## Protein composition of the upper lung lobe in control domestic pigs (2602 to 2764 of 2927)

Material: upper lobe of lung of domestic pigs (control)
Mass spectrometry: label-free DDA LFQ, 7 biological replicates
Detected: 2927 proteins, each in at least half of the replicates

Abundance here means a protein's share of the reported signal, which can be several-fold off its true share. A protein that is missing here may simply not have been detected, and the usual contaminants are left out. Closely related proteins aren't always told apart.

2602. POLR2C (DNA-directed RNA polymerase II subunit RPB3) [XP_003355849.1]; 7.5 ppm
2603. ARL2 (ADP-ribosylation factor-like protein 2 isoform X2) [XP_003122597.4]; 7.4 ppm, seen in 6 of 7
2604. NXN (nucleoredoxin) [XP_020923187.1]; 7.4 ppm
2605. SEC24B (protein transport protein Sec24B isoform X4) [XP_020957341.1]; 7.4 ppm
2606. UBFD1 (ubiquitin domain-containing protein UBFD1 isoform X6) [XP_020942130.1]; 7.4 ppm, seen in 5 of 7
2607. PNKP (bifunctional polynucleotide phosphatase/kinase isoform X3) [XP_005664806.3]; 7.4 ppm, seen in 6 of 7
2608. PABPC4 (polyadenylate-binding protein 4 isoform X11) [XP_013854647.1]; 7.4 ppm, seen in 5 of 7
2609. PAPSS2 (bifunctional 3-phosphoadenosine 5-phosphosulfate synthase 2 isoform X3) [XP_020928764.1]; 7.4 ppm, seen in 6 of 7
2610. RIPOR1 (protein FAM65A isoform X5) [XP_020949720.1]; 7.4 ppm, seen in 6 of 7
2611. COMMD8 (COMM domain-containing protein 8 isoform X3) [XP_003129004.1]; 7.3 ppm, seen in 6 of 7
2612. NIF3L1 (NIF3-like protein 1 isoform X2) [XP_020930610.1]; 7.3 ppm, seen in 5 of 7
2613. NCEH1 (neutral cholesterol ester hydrolase 1) [NP_001230413.1]; 7.3 ppm, seen in 5 of 7
2614. NCOA5 (nuclear receptor coactivator 5 isoform X2) [XP_020933976.1]; 7.3 ppm, seen in 4 of 7
2615. ITGB5 (integrin beta-5 precursor) [NP_001233598.1]; 7.3 ppm, seen in 4 of 7
2616. NHP2 (H/ACA ribonucleoprotein complex subunit 2) [XP_003123719.3]; 7.3 ppm, seen in 6 of 7
2617. MARCKSL1 (MARCKS-related protein) [XP_003356329.2]; 7.3 ppm
2618. WASL (neural Wiskott-Aldrich syndrome protein isoform X2) [XP_003134773.1]; 7.3 ppm, seen in 6 of 7
2619. NCAM1 (neural cell adhesion molecule 1 isoform X1) [XP_020918452.1]; 7.3 ppm, seen in 6 of 7
2620. SGPL1 (sphingosine-1-phosphate lyase 1 isoform X4) [XP_020929584.1]; 7.2 ppm, seen in 6 of 7
2621. TOMM40 (mitochondrial import receptor subunit TOM40 homolog) [NP_001302677.1]; 7.2 ppm, seen in 6 of 7
2622. PLEKHA2 (pleckstrin homology domain-containing family A member 2) [XP_020930781.1]; 7.2 ppm
2623. HMOX2 (heme oxygenase 2 isoform X2) [XP_013851127.1]; 7.2 ppm, seen in 5 of 7
2624. CD48 (CD48 antigen precursor) [NP_001230643.1]; 7.2 ppm, seen in 5 of 7
2625. GLRX5 (glutaredoxin-related protein 5, mitochondrial) [XP_001929028.1]; 7.2 ppm, seen in 6 of 7
2626. PPP2R5C (serine/threonine-protein phosphatase 2A 56 kDa regulatory subunit gamma isoform isoform X2) [XP_020937262.1]; 7.2 ppm
2627. GGCT (gamma-glutamylcyclotransferase isoform X1) [XP_003361422.1]; 7.2 ppm, seen in 4 of 7
2628. NFYC (nuclear transcription factor Y subunit gamma isoform X5) [XP_020952647.1]; 7.2 ppm, seen in 5 of 7
2629. EPB41L5 (band 4.1-like protein 5 isoform X4) [XP_020930802.1]; 7.1 ppm, seen in 6 of 7
2630. PDE6D (retinal rod rhodopsin-sensitive cGMP 3,5-cyclic phosphodiesterase subunit delta) [XP_003483803.1]; 7.1 ppm, seen in 4 of 7
2631. CD200 (OX-2 membrane glycoprotein isoform X4) [XP_005670287.1]; 7.1 ppm, seen in 4 of 7
2632. RABEP2 (rab GTPase-binding effector protein 2 isoform X5) [XP_003124567.2]; 7.1 ppm, seen in 6 of 7
2633. ABCD3 (ATP-binding cassette sub-family D member 3 isoform X2) [XP_020944326.1]; 7.1 ppm, seen in 5 of 7
2634. UBXN6 (UBX domain-containing protein 6 isoform X4) [XP_020939721.1]; 7.1 ppm, seen in 5 of 7
2635. LMF2 (lipase maturation factor 2) [NP_001193308.1]; 7.1 ppm, seen in 6 of 7
2636. ITPA (inosine triphosphate pyrophosphatase isoform X2) [XP_013840613.1]; 7 ppm, seen in 5 of 7
2637. PLRG1 (pleiotropic regulator 1) [NP_001231860.1]; 7 ppm, seen in 6 of 7
2638. GGA2 (ADP-ribosylation factor-binding protein GGA2 isoform X1) [XP_005656826.1]; 7 ppm, seen in 6 of 7
2639. NCSTN (nicastrin isoform X2) [XP_013852326.1]; 7 ppm, seen in 4 of 7
2640. SNRPB2 (U2 small nuclear ribonucleoprotein B isoform X1) [XP_020932999.1]; 7 ppm, seen in 4 of 7
2641. PDCL3 (phosducin-like protein 3) [XP_003124947.3]; 7 ppm, seen in 5 of 7
2642. MICOS13 (MICOS complex subunit MIC13) [A1XQR7]; 7 ppm, seen in 4 of 7
2643. ABHD11 (protein ABHD11 isoform X1) [XP_005662039.1]; 7 ppm, seen in 6 of 7
2644. BPGM (bisphosphoglycerate mutase) [XP_020934835.1]; 7 ppm, seen in 5 of 7
2645. FHL2 (four and a half LIM domains protein 2) [XP_020942776.1]; 6.9 ppm, seen in 5 of 7
2646. VPS26C (Down syndrome critical region protein 3 isoform X1) [XP_003483406.1]; 6.9 ppm
2647. PAIP1 (polyadenylate-binding protein-interacting protein 1 isoform X3) [XP_005657674.1]; 6.9 ppm, seen in 5 of 7
2648. NADK2 (NAD kinase 2, mitochondrial isoform X2) [XP_003133933.1]; 6.9 ppm, seen in 5 of 7
2649. DNAJA3 (dnaJ homolog subfamily A member 3, mitochondrial isoform X2) [XP_003354674.1]; 6.9 ppm, seen in 4 of 7
2650. IGF2BP2 (insulin-like growth factor 2 mRNA-binding protein 2 isoform X2) [XP_020925657.1]; 6.9 ppm, seen in 6 of 7
2651. CTNNBL1 (beta-catenin-like protein 1) [NP_001302689.1]; 6.9 ppm
2652. TREML1 (trem-like transcript 1 protein isoform X1) [XP_020953699.1]; 6.9 ppm, seen in 5 of 7
2653. TSG101 (tumor susceptibility gene 101 protein) [XP_020938923.1]; 6.9 ppm, seen in 6 of 7
2654. OGT (UDP-N-acetylglucosamine--peptide N-acetylglucosaminyltransferase 110 kDa subunit) [Q27HV0]; 6.8 ppm, seen in 5 of 7
2655. CEP192 (centrosomal protein of 192 kDa) [XP_020951678.1]; 6.8 ppm, seen in 4 of 7
2656. ABHD16A (protein ABHD16A) [NP_001182255.1]; 6.8 ppm, seen in 5 of 7
2657. NFU1 (NFU1 iron-sulfur cluster scaffold homolog, mitochondrial isoform X3) [XP_020943073.1]; 6.8 ppm, seen in 6 of 7
2658. UBE2Z (ubiquitin-conjugating enzyme E2 Z) [XP_020922772.1]; 6.8 ppm, seen in 5 of 7
2659. MTOR (serine/threonine-protein kinase mTOR) [XP_003127632.3]; 6.8 ppm
2660. SAP18 (histone deacetylase complex subunit SAP18) [XP_020921102.1]; 6.8 ppm, seen in 5 of 7
2661. TM9SF4 (transmembrane 9 superfamily member 4 isoform X1) [XP_005672882.2]; 6.8 ppm, seen in 4 of 7
2662. YTHDF3 (YTH domain-containing family protein 3 isoform X1) [XP_020944968.1]; 6.7 ppm, seen in 5 of 7
2663. CMTM6 (CKLF-like MARVEL transmembrane domain-containing protein 6) [XP_020927199.1]; 6.7 ppm, seen in 5 of 7
2664. RPL19 (60S ribosomal protein L19) [XP_003131557.1]; 6.7 ppm, seen in 5 of 7
2665. MPC2 (mitochondrial pyruvate carrier 2) [XP_003355118.1]; 6.7 ppm, seen in 6 of 7
2666. PHGDH (D-3-phosphoglycerate dehydrogenase) [A5GFY8]; 6.7 ppm, seen in 5 of 7
2667. ASPA (Aspartoacylase) [B1PK17]; 6.7 ppm, seen in 6 of 7
2668. ISLR (immunoglobulin superfamily containing leucine-rich repeat protein isoform X3) [XP_020954725.1]; 6.7 ppm, seen in 5 of 7
2669. SLC25A22 (mitochondrial glutamate carrier 1) [XP_005652838.1]; 6.7 ppm, seen in 5 of 7
2670. LARP1 (la-related protein 1) [XP_020932367.1]; 6.7 ppm, seen in 6 of 7
2671. DMD (Dystrophin) [Q5GN48]; 6.7 ppm, seen in 4 of 7
2672. ITGA2 (integrin alpha-2 precursor) [NP_001231201.1]; 6.6 ppm, seen in 5 of 7
2673. C9H11orf54 (ester hydrolase C11orf54 homolog isoform X1) [XP_020957682.1]; 6.6 ppm, seen in 5 of 7
2674. UBQLN2 (ubiquilin-2) [XP_020935490.1]; 6.6 ppm, seen in 5 of 7
2675. ITGAM (integrin alpha-M isoform X5) [XP_020942043.1]; 6.6 ppm, seen in 4 of 7
2676. CA8 (carbonic anhydrase-related protein) [XP_020945000.1]; 6.6 ppm, seen in 5 of 7
2677. RPL37A (60S ribosomal protein L37a isoform X1) [XP_020931904.1]; 6.5 ppm, seen in 5 of 7
2678. HSPA2 (heat shock-related 70 kDa protein 2) [XP_003356782.2]; 6.5 ppm, seen in 5 of 7
2679. MAPRE3 (microtubule-associated protein RP/EB family member 3 isoform X2) [XP_020943382.1]; 6.5 ppm
2680. GMPR (GMP reductase 1 isoform X1) [XP_013832904.1]; 6.5 ppm, seen in 4 of 7
2681. CCN2 (CCN family member 2 precursor) [NP_998998.2]; 6.5 ppm, seen in 5 of 7
2682. EHBP1L1 (EH domain-binding protein 1-like protein 1 isoform X13) [XP_020938506.1]; 6.5 ppm, seen in 6 of 7
2683. CHMP1A (charged multivesicular body protein 1a) [NP_001230289.1]; 6.5 ppm, seen in 6 of 7
2684. ABLIM3 (actin-binding LIM protein 3 isoform X13) [XP_020940660.1]; 6.4 ppm, seen in 5 of 7
2685. GMPPA (mannose-1-phosphate guanyltransferase alpha) [NP_001231587.1]; 6.4 ppm, seen in 5 of 7
2686. WASHC3 (WASH complex subunit 3 isoform X2) [XP_020948337.1]; 6.4 ppm, seen in 6 of 7
2687. TMEM30A (cell cycle control protein 50A isoform X2) [XP_020948011.1]; 6.4 ppm, seen in 5 of 7
2688. NOVA2 (RNA-binding protein Nova-2) [XP_003127279.4]; 6.3 ppm
2689. POGLUT2 (KDEL motif-containing protein 1) [XP_020921558.1]; 6.3 ppm
2690. WAS (wiskott-Aldrich syndrome protein) [XP_020935723.1]; 6.3 ppm, seen in 4 of 7
2691. ABRAXAS2 (BRISC complex subunit Abro1) [XP_020929278.1]; 6.3 ppm, seen in 5 of 7
2692. HAT1 (histone acetyltransferase type B catalytic subunit) [XP_003483722.2]; 6.3 ppm, seen in 5 of 7
2693. WDR44 (WD repeat-containing protein 44 isoform X1) [XP_020936079.1]; 6.3 ppm, seen in 4 of 7
2694. OSBPL9 (oxysterol-binding protein-related protein 9 isoform X6) [XP_020952321.1]; 6.2 ppm, seen in 5 of 7
2695. REM1 (GTP-binding protein REM 1) [XP_013838686.2]; 6.2 ppm, seen in 5 of 7
2696. GNL1 (guanine nucleotide-binding protein-like 1) [NP_001121950.1]; 6.2 ppm
2697. TUBGCP2 (gamma-tubulin complex component 2) [XP_020929590.1]; 6.2 ppm, seen in 5 of 7
2698. NPC1 (NPC intracellular cholesterol transporter 1) [P56941]; 6.2 ppm, seen in 5 of 7
2699. FAM151B (protein FAM151B isoform X1) [XP_003123798.1]; 6.2 ppm, seen in 5 of 7
2700. HS1BP3 (HCLS1-binding protein 3 isoform X2) [XP_013851765.2]; 6.1 ppm, seen in 5 of 7
2701. CD58 (lymphocyte function-associated antigen 3 precursor) [NP_998960.1]; 6.1 ppm, seen in 6 of 7
2702. TNPO3 (transportin-3 isoform X1) [XP_013846262.1]; 6.1 ppm, seen in 6 of 7
2703. PKN2 (serine/threonine-protein kinase N2 isoform X5) [XP_020945996.1]; 6.1 ppm, seen in 4 of 7
2704. NELFB (negative elongation factor B) [NP_001297091.1]; 6.1 ppm
2705. MFSD10 (major facilitator superfamily domain-containing protein 10) [XP_003356881.2]; 6.1 ppm, seen in 4 of 7
2706. LOC100511905 (arylamine N-acetyltransferase 1) [XP_003134284.1]; 6.1 ppm, seen in 5 of 7
2707. EXOC6B (exocyst complex component 6B) [XP_013851489.2]; 6 ppm, seen in 5 of 7
2708. DRG2 (developmentally-regulated GTP-binding protein 2) [XP_020923657.1]; 6 ppm, seen in 6 of 7
2709. ACP2 (lysosomal acid phosphatase precursor) [NP_001231669.1]; 6 ppm, seen in 4 of 7
2710. HOMER3 (homer protein homolog 3 isoform X1) [XP_020939125.1]; 6 ppm, seen in 5 of 7
2711. CYP4V2 (cytochrome P450 4V2 isoform X1) [XP_020931244.1]; 6 ppm, seen in 5 of 7
2712. POGLUT1 (protein O-glucosyltransferase 1 isoform X2) [XP_020925985.1]; 6 ppm, seen in 6 of 7
2713. ACOT7 (cytosolic acyl coenzyme A thioester hydrolase isoform X3) [XP_020950911.1]; 6 ppm, seen in 5 of 7
2714. PPP1R8 (nuclear inhibitor of protein phosphatase 1 isoform X1) [XP_020949093.1]; 6 ppm, seen in 4 of 7
2715. SMAD4 (Mothers against decapentaplegic homolog 4) [Q9GKQ9]; 6 ppm, seen in 5 of 7
2716. MCM4 (DNA replication licensing factor MCM4) [XP_020945077.1]; 6 ppm, seen in 4 of 7
2717. PLAC9 (placenta-specific protein 9 precursor) [NP_001177138.1]; 5.9 ppm, seen in 4 of 7
2718. PLSCR3 (phospholipid scramblase 3) [XP_020923483.1]; 5.9 ppm, seen in 6 of 7
2719. GATD1 (Parkinson disease 7 domain-containing protein 1 isoform X5) [XP_003122435.2]; 5.9 ppm, seen in 6 of 7
2720. AUH (methylglutaconyl-CoA hydratase, mitochondrial isoform X2) [XP_013845695.1]; 5.9 ppm, seen in 5 of 7
2721. PHF5A (PHD finger-like domain-containing protein 5A isoform X2) [XP_020947116.1]; 5.8 ppm, seen in 5 of 7
2722. EXOC3 (exocyst complex component 3 isoform X1) [XP_020932723.1]; 5.8 ppm, seen in 5 of 7
2723. PPP1R12C (protein phosphatase 1 regulatory subunit 12C isoform X3) [XP_005656029.1]; 5.8 ppm, seen in 6 of 7
2724. UBA6 (ubiquitin-like modifier-activating enzyme 6 isoform X2) [XP_013834206.2]; 5.8 ppm, seen in 4 of 7
2725. PALMD (Palmdelphin) [Q2MJV9]; 5.8 ppm, seen in 5 of 7
2726. NMI (N-myc-interactor) [XP_003359462.2]; 5.8 ppm, seen in 5 of 7
2727. HECTD3 (E3 ubiquitin-protein ligase HECTD3) [XP_020952414.1]; 5.8 ppm, seen in 4 of 7
2728. CRTAP (cartilage-associated protein) [XP_020927216.1]; 5.7 ppm, seen in 4 of 7
2729. CLASP2 (CLIP-associating protein 2 isoform X50) [XP_020927279.1]; 5.7 ppm, seen in 4 of 7
2730. NDRG3 (protein NDRG3 isoform X6) [XP_020933017.1]; 5.7 ppm, seen in 4 of 7
2731. RAB3GAP1 (rab3 GTPase-activating protein catalytic subunit) [XP_013839399.2]; 5.7 ppm, seen in 4 of 7
2732. CETN2 (centrin-2) [XP_005674027.2]; 5.7 ppm, seen in 4 of 7
2733. BUD31 (protein BUD31 homolog) [XP_003124360.1]; 5.7 ppm, seen in 6 of 7
2734. Serpina6 (Corticosteroid-binding globulin) [Q9GK37]; 5.7 ppm, seen in 4 of 7
2735. RHOB (rho-related GTP-binding protein RhoB isoform X1) [XP_020941207.1]; 5.7 ppm, seen in 4 of 7
2736. APOC2 (apolipoprotein C-II isoform X1) [XP_005653336.1]; 5.6 ppm, seen in 4 of 7
2737. PLD4 (phospholipase D4 isoform X7) [XP_020937168.1]; 5.6 ppm, seen in 5 of 7
2738. IFIT2 (interferon-induced protein with tetratricopeptide repeats 2 isoform X1) [XP_005671321.1]; 5.6 ppm, seen in 4 of 7
2739. ATXN2L (ataxin-2-like protein isoform X10) [XP_005662111.2]; 5.6 ppm, seen in 4 of 7
2740. NDUFS8 (NADH dehydrogenase iron-sulfur protein 8, mitochondrial isoform X2) [XP_020938399.1]; 5.6 ppm, seen in 4 of 7
2741. SBSPON (somatomedin-B and thrombospondin type-1 domain-containing protein) [XP_020944894.1]; 5.6 ppm, seen in 4 of 7
2742. RAB4B (ras-related protein Rab-4B) [XP_020950067.1]; 5.5 ppm, seen in 5 of 7
2743. PPP1R21 (protein phosphatase 1 regulatory subunit 21 isoform X1) [XP_003125203.2]; 5.5 ppm, seen in 6 of 7
2744. CSTF3 (cleavage stimulation factor subunit 3) [NP_001254773.1]; 5.5 ppm, seen in 6 of 7
2745. PGP (glycerol-3-phosphate phosphatase) [XP_003481157.2]; 5.5 ppm, seen in 4 of 7
2746. PARVB (beta-parvin) [XP_020947061.1]; 5.5 ppm, seen in 5 of 7
2747. ITGA7 (integrin alpha-7) [XP_020946892.1]; 5.5 ppm, seen in 4 of 7
2748. BAG2 (BAG family molecular chaperone regulator 2 isoform X1) [XP_003128384.1]; 5.5 ppm, seen in 5 of 7
2749. RNASE6 (Ribonuclease K3) [P81649]; 5.4 ppm, seen in 5 of 7
2750. CBFB (core-binding factor subunit beta isoform X4) [XP_020949715.1]; 5.4 ppm, seen in 5 of 7
2751. PTI (pancreatic trypsin inhibitor precursor) [NP_001177144.1]; 5.4 ppm, seen in 4 of 7
2752. ERBIN (erbin isoform X21) [XP_020932468.1]; 5.4 ppm, seen in 5 of 7
2753. CHMP3 (charged multivesicular body protein 3 isoform X1) [XP_003354782.3]; 5.4 ppm, seen in 4 of 7
2754. NCK2 (cytoplasmic protein NCK2 isoform X1) [XP_020941252.1]; 5.4 ppm, seen in 4 of 7
2755. CTCF (transcriptional repressor CTCF isoform X3) [XP_020949032.1]; 5.4 ppm, seen in 5 of 7
2756. NUP85 (nuclear pore complex protein Nup85 isoform X2) [XP_020922313.1]; 5.4 ppm, seen in 5 of 7
2757. NUP54 (nucleoporin p54 isoform X2) [XP_003129166.3]; 5.3 ppm, seen in 4 of 7
2758. TIMM44 (mitochondrial import inner membrane translocase subunit TIM44) [XP_003123248.1]; 5.3 ppm, seen in 6 of 7
2759. SKIC3 (tetratricopeptide repeat protein 37 isoform X1) [XP_020940205.1]; 5.3 ppm, seen in 5 of 7
2760. NDUFB9 (NADH dehydrogenase 1 beta subcomplex subunit 9) [XP_013851951.1]; 5.3 ppm, seen in 4 of 7
2761. TMBIM6 (Bax inhibitor 1) [Q66RM2]; 5.3 ppm, seen in 5 of 7
2762. BCL2L15 (bcl-2-like protein 15) [XP_003125887.2]; 5.3 ppm, seen in 4 of 7
2763. FSTL1 (follistatin-related protein 1 isoform X1) [XP_020925965.1]; 5.3 ppm, seen in 5 of 7
2764. MBOAT7 (lysophospholipid acyltransferase 7 isoform X1) [XP_003127465.1]; 5.3 ppm, seen in 5 of 7